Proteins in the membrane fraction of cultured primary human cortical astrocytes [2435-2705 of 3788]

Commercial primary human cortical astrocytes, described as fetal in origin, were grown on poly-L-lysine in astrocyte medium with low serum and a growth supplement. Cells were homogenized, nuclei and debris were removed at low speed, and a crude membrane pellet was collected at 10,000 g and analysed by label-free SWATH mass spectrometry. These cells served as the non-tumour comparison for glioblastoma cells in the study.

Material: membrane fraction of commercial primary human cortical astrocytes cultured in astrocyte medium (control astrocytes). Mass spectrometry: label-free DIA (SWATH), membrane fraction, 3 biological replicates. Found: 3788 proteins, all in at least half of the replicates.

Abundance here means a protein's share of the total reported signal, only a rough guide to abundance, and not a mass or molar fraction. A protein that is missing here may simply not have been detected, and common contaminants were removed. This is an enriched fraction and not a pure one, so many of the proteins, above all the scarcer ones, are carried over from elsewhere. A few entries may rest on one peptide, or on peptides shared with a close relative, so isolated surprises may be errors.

rank	gene	share (ppm)	detected_in	usual_location
2435	RBMS2	44	3/3	nucleus
2436	SGTA	44	3/3	cytoplasm and nucleus
2437	PTCD1	44	2/3	mitochondrion
2438	PHF5A	44	2/3	nucleus
2439	SLC1A4	44	3/3	membrane and melanosome
2440	SPAG9	44	3/3	cytoplasm and perinuclear region
2441	SPPL2A	44	3/3	late endosome membrane and lysosome
2442	SLC25A15	43	2/3	mitochondrion
2443	SGSH	43	2/3	lysosome
2444	GFPT2	43	3/3	
2445	TXNDC12	43	3/3	endoplasmic reticulum
2446	GOLIM4	43	3/3	Golgi and endosome membrane
2447	PDK1	43	3/3	mitochondrion
2448	PCYT1A	43	2/3	cytoplasm and cytosol
2449	TOP2A	43	3/3	cytoplasm and nucleus
2450	YTHDF3	43	3/3	cytoplasm and cytosol
2451	EXOC4	43	3/3	midbody and midbody ring
2452	OCRL	43	3/3	cytoplasmic vesicle and phagosome membrane
2453	COPS3	43	3/3	cytoplasm and nucleus
2454	FMC1	43	2/3	mitochondrion
2455	DNASE1L1	43	3/3	endoplasmic reticulum
2456	PACC1	43	3/3	cell membrane
2457	SERF2	43	3/3	
2458	NUDT3	43	2/3	cytoplasm and nucleus
2459	UQCC2	43	3/3	mitochondrion
2460	AGPAT5	43	3/3	endoplasmic reticulum and nucleus
2461	MCM2	43	3/3	nucleus and chromosome
2462	BTF3L4	43	3/3	
2463	SLC39A10	43	3/3	cell membrane and apical cell membrane
2464	GSK3A	43	3/3	
2465	MRPS10	43	3/3	mitochondrion
2466	NEDD8	43	2/3	nucleus
2467	EXOC1	43	3/3	midbody and midbody ring
2468	CASK	43	3/3	nucleus and cytoplasm
2469	ABHD11	43	3/3	mitochondrion
2470	AQR	43	2/3	nucleus and nucleoplasm
2471	METTL9	43	2/3	endoplasmic reticulum and mitochondrion
2472	UBLCP1	43	3/3	nucleus
2473	EML4	43	3/3	cytoplasm and cytoskeleton
2474	TRIOBP	42	3/3	nucleus and cytoplasm
2475	TIMM13	42	2/3	mitochondrion
2476	RRP7A	42	2/3	nucleus and nucleolus
2477	PDS5A	42	2/3	nucleus
2478	SYNGR1	42	3/3	cytoplasmic vesicle and secretory vesicle
2479	CLASP1	42	3/3	cytoplasm and cytoskeleton
2480	DDX50	42	2/3	nucleus and nucleolus
2481	MFF	42	3/3	mitochondrion and peroxisome
2482	SNX5	42	2/3	endosome and early endosome
2483	EDC4	42	3/3	cytoplasm and p-body
2484	MACROH2A2	42	2/3	nucleus and chromosome
2485	SUMF2	42	3/3	endoplasmic reticulum
2486	ZNF706	42	3/3	cytoplasm and nucleus
2487	PRC1	42	3/3	nucleus and cytoplasm
2488	ACSM2A	42	3/3	mitochondrion
2489	NRM	42	2/3	nucleus
2490	COX20	42	3/3	mitochondrion
2491	AIDA	42	3/3	
2492	RFT1	41	3/3	endoplasmic reticulum
2493	COPZ1	41	3/3	cytoplasm and Golgi
2494	GAR1	41	3/3	nucleus and nucleolus
2495	ALG8	41	2/3	endoplasmic reticulum
2496	DOCK1	41	3/3	cytoplasm and membrane
2497	SLC35F6	41	3/3	mitochondrion and lysosome
2498	MRPL50	41	2/3	mitochondrion
2499	UQCC1	41	3/3	mitochondrion and cytoplasmic vesicle
2500	CSTF1	41	2/3	nucleus
2501	GNPAT	41	2/3	peroxisome
2502	CTBP1	41	3/3	cytoplasm and nucleus
2503	MT-ND2	41	2/3	mitochondrion
2504	EDEM3	41	2/3	endoplasmic reticulum
2505	DRG2	41	3/3	nucleus and cytoplasm
2506	TMEM168	41	2/3	nucleus
2507	KIAA0319L	41	3/3	cytoplasmic granule membrane and Golgi
2508	DDX28	41	2/3	nucleus and mitochondrion
2509	GYS1	41	3/3	
2510	NOC3L	41	2/3	nucleus and nucleolus
2511	TMEM263	41	3/3	membrane
2512	NUP54	41	3/3	nucleus and nuclear pore complex
2513	ABR	41	2/3	cell projection and dendritic spine
2514	KRIT1	41	2/3	cytoplasm and cytoskeleton
2515	PTPRK	41	3/3	cell junction and adherens junction
2516	KRT8	41	2/3	cytoplasm and nucleus
2517	LSM14A	40	3/3	cytoplasm and p-body
2518	TSN	40	3/3	cytoplasm and nucleus
2519	PTGFRN	40	3/3	endoplasmic reticulum and Golgi
2520	SRPK2	40	3/3	cytoplasm and nucleus
2521	NUP133	40	3/3	nucleus and nuclear pore complex
2522	C11orf98	40	3/3	
2523	TPCN1	40	2/3	lysosome and endosome membrane
2524	SPRYD4	40	3/3	
2525	ACVR1	40	3/3	membrane
2526	CLTA	40	2/3	cytoplasmic vesicle membrane and membrane
2527	HS2ST1	40	3/3	Golgi
2528	USE1	40	2/3	endoplasmic reticulum
2529	REEP3	40	3/3	endoplasmic reticulum
2530	CMAS	40	3/3	nucleus
2531	TMEM41B	40	2/3	endoplasmic reticulum and endomembrane system
2532	UMPS	40	3/3	
2533	ILKAP	40	2/3	cytoplasm
2534	MCM3	40	3/3	nucleus and chromosome
2535	TRABD	40	3/3	
2536	LUC7L2	40	2/3	nucleus and nucleoplasm
2537	POLR2B	40	2/3	nucleus
2538	HACL1	40	3/3	peroxisome
2539	MRPL12	40	3/3	mitochondrion
2540	CBR4	40	3/3	mitochondrion
2541	ETFDH	40	2/3	mitochondrion
2542	DPM3	40	3/3	endoplasmic reticulum
2543	CNBP	40	3/3	nucleus and cytoplasm
2544	LOXL2	40	3/3	secreted and extracellular space
2545	TMEM65	40	3/3	cell membrane and mitochondrion
2546	DDX19A	40	3/3	cytoplasm and nucleus
2547	DDX54	40	2/3	nucleus and nucleolus
2548	ANTXR1	40	3/3	cell membrane and cell projection
2549	SH3BGRL	40	3/3	cytoplasm and cytosol
2550	MAIP1	39	3/3	mitochondrion
2551	CLDND1	39	3/3	cell junction and tight junction
2552	COPS6	39	3/3	nucleus and cytoplasm
2553	ASCC2	39	3/3	nucleus
2554	PI4KA	39	3/3	cytoplasm and cell membrane
2555	CDKAL1	39	3/3	endoplasmic reticulum
2556	PMM2	39	3/3	cytoplasm
2557	ANP32E	39	3/3	cytoplasm and nucleus
2558	TRIP11	39	2/3	Golgi and cytoplasm
2559	RPF2	39	2/3	nucleus and nucleolus
2560	BYSL	39	3/3	cytoplasm and nucleus
2561	GNL3	39	3/3	nucleus and nucleolus
2562	XPNPEP1	39	3/3	cytoplasm and cytosol
2563	PURB	39	3/3	nucleus
2564	DNAJC19	39	3/3	mitochondrion
2565	GSK3B	39	3/3	cytoplasm and nucleus
2566	SDF2	39	3/3	secreted
2567	NUCKS1	39	3/3	nucleus and chromosome
2568	CD2AP	39	3/3	cytoplasm and cytoskeleton
2569	FHL1	39	3/3	cytoplasm and nucleus
2570	ISOC2	38	3/3	cytoplasm and nucleus
2571	CDC5L	38	3/3	nucleus and cytoplasm
2572	MAP1S	38	3/3	nucleus and cytoplasm
2573	UFC1	38	2/3	
2574	SNX17	38	2/3	cytoplasm and early endosome
2575	UROD	38	3/3	cytoplasm and cytosol
2576	PNKP	38	2/3	nucleus and chromosome
2577	QSOX2	38	3/3	membrane and secreted
2578	RCC1L	38	3/3	mitochondrion
2579	ME1	38	3/3	cytoplasm
2580	NMT2	38	3/3	cytoplasm and membrane
2581	F11R	38	3/3	cell junction and tight junction
2582	WDR46	38	2/3	nucleus and nucleolus
2583	RAE1	38	3/3	cytoplasm and nucleus
2584	CDH13	38	3/3	cell membrane and cytoplasm
2585	RBFOX2	38	2/3	nucleus and cytoplasm
2586	ALG11	38	3/3	endoplasmic reticulum
2587	AP1S2	38	3/3	Golgi and cytoplasmic vesicle membrane
2588	WDR11	38	3/3	cytoplasm and cytoskeleton
2589	PPAN	38	2/3	nucleus and nucleolus
2590	PNP	38	3/3	cytoplasm
2591	GUK1	38	3/3	photoreceptor inner segment and cytoplasm
2592	F2R	38	3/3	cell membrane
2593	TATDN1	38	3/3	nucleus
2594	LYRM4	38	2/3	mitochondrion and nucleus
2595	ATOX1	38	3/3	
2596	MIEF1	37	3/3	mitochondrion
2597	NCBP1	37	2/3	nucleus and cytoplasm
2598	MOSPD2	37	3/3	endoplasmic reticulum
2599	APLP2	37	3/3	cell membrane and nucleus
2600	NOB1	37	3/3	nucleus
2601	HDAC2	37	3/3	nucleus and cytoplasm
2602	CDK17	37	2/3	
2603	PUM3	37	3/3	nucleus and nucleolus
2604	ENDOG	37	3/3	mitochondrion
2605	SMARCA5	37	3/3	nucleus and chromosome
2606	WDR45B	37	2/3	preautophagosomal structure and lysosome
2607	GSDME	37	3/3	cell membrane and cytoplasm
2608	FHOD1	37	3/3	cytoplasm and cytoskeleton
2609	KIF2C	37	3/3	cytoplasm and cytoskeleton
2610	DNTTIP2	37	2/3	nucleus and nucleolus
2611	SV2A	37	3/3	presynapse and cytoplasmic vesicle
2612	WDR82	37	3/3	nucleus and chromosome
2613	ACAD11	37	2/3	peroxisome and mitochondrion
2614	EIF2D	37	3/3	cytoplasm
2615	NTPCR	37	3/3	
2616	OGFOD3	37	2/3	membrane
2617	TRIO	37	3/3	cytoplasm and cell projection
2618	PNO1	37	3/3	nucleus and nucleolus
2619	SNRPF	36	2/3	cytoplasm and cytosol
2620	VPS4B	36	3/3	late endosome membrane
2621	RGMB	36	2/3	cell membrane and membrane raft
2622	LMO7	36	3/3	
2623	POLRMT	36	2/3	mitochondrion
2624	CCDC51	36	2/3	mitochondrion
2625	LIPA	36	3/3	lysosome
2626	FZD2	36	3/3	membrane and cell membrane
2627	TNFAIP2	36	2/3	
2628	DIP2B	36	3/3	cell projection and dendrite
2629	ZNF638	36	2/3	nucleus
2630	TCAF1	36	3/3	cell membrane
2631	ARAF	36	3/3	
2632	SQOR	36	2/3	mitochondrion
2633	VPS11	36	3/3	endosome and late endosome membrane
2634	PKD2	36	2/3	cell projection and cilium membrane
2635	CBX3	36	3/3	nucleus
2636	UTP20	36	2/3	nucleus and nucleolus
2637	GRAMD1A	36	2/3	endoplasmic reticulum and cell membrane
2638	NDUFV3	36	2/3	mitochondrion
2639	TRNT1	36	3/3	mitochondrion and cytoplasm
2640	RETSAT	36	3/3	endoplasmic reticulum
2641	PIP4P1	36	3/3	late endosome membrane and lysosome
2642	POLR1C	36	3/3	nucleus and nucleolus
2643	KEAP1	36	2/3	cytoplasm and nucleus
2644	TEX264	36	3/3	endoplasmic reticulum and cytoplasmic vesicle
2645	PDCD11	36	2/3	nucleus and nucleolus
2646	SURF1	36	2/3	mitochondrion
2647	FKRP	36	2/3	Golgi and secreted
2648	TOM1L2	36	3/3	
2649	UBTD1	35	3/3	
2650	CNTNAP1	35	2/3	membrane and cell junction
2651	GEMIN5	35	2/3	nucleus and nucleoplasm
2652	NAPG	35	3/3	membrane and Golgi
2653	CPSF7	35	2/3	nucleus and cytoplasm
2654	COPG2	35	2/3	cytoplasm and cytosol
2655	TSPAN4	35	2/3	cell membrane
2656	ITPR3	35	2/3	endoplasmic reticulum and cytoplasmic vesicle
2657	MPRIP	35	3/3	cytoplasm and cytoskeleton
2658	ZFR	35	2/3	nucleus and cytoplasm
2659	NIF3L1	35	3/3	cytoplasm and nucleus
2660	CCDC124	35	2/3	cytoplasm and cytoskeleton
2661	GTPBP10	35	3/3	nucleus and nucleolus
2662	PES1	35	2/3	nucleus and nucleolus
2663	PITPNA	35	3/3	cytoplasm and nucleus
2664	ALG9	35	3/3	endoplasmic reticulum
2665	MFN1	35	3/3	mitochondrion and cytoplasm
2666	RAB24	35	3/3	cytoplasm and cytosol
2667	ATRN	35	3/3	cell membrane and secreted
2668	CMTM6	35	3/3	cell membrane and early endosome membrane
2669	CHCHD1	35	2/3	mitochondrion and nucleus
2670	WDR43	35	2/3	nucleus and nucleolus
2671	SEC24B	35	3/3	cytoplasmic vesicle and copii-coated vesicle membrane
2672	GPC6	35	3/3	cell membrane and secreted
2673	DOCK10	35	2/3	nucleus and cytoplasm
2674	ABI1	35	3/3	cytoplasm and nucleus
2675	TMEM41A	34	3/3	membrane
2676	NHERF2	34	3/3	endomembrane system and nucleus
2677	HIP1	34	2/3	cytoplasm and nucleus
2678	DNAJC2	34	3/3	nucleus and cytoplasm
2679	LYPLAL1	34	2/3	cytoplasm and cytosol
2680	RRP12	34	2/3	nucleus and nucleolus
2681	SRPK1	34	3/3	cytoplasm and nucleus
2682	MRM3	34	2/3	mitochondrion
2683	MRPL34	34	3/3	mitochondrion
2684	PLAUR	34	3/3	cell membrane and cell projection
2685	SLC25A17	34	3/3	cytoplasm and peroxisome
2686	CSNK1D	34	3/3	cytoplasm and nucleus
2687	YY1	34	2/3	nucleus
2688	MOB4	34	3/3	cytoplasm and perinuclear region
2689	PAK4	34	3/3	cytoplasm
2690	IDI1	34	3/3	peroxisome
2691	GFM2	34	3/3	mitochondrion
2692	RFC3	34	3/3	nucleus
2693	TSPAN6	34	2/3	membrane
2694	PSMG1	34	3/3	cytoplasm and endoplasmic reticulum
2695	GPAT4	34	3/3	endoplasmic reticulum
2696	TNS3	34	2/3	cell junction and focal adhesion
2697	THYN1	34	3/3	nucleus
2698	NARS2	34	2/3	mitochondrion
2699	CEBPZ	34	2/3	nucleus
2700	SH3GLB2	34	3/3	cytoplasm
2701	RPP30	34	2/3	nucleus and nucleolus
2702	RIC8A	33	3/3	cytoplasm and cell cortex
2703	MRPS14	33	2/3	mitochondrion
2704	FMNL2	33	2/3	cytoplasm
2705	RRP1	33	2/3	nucleus and nucleolus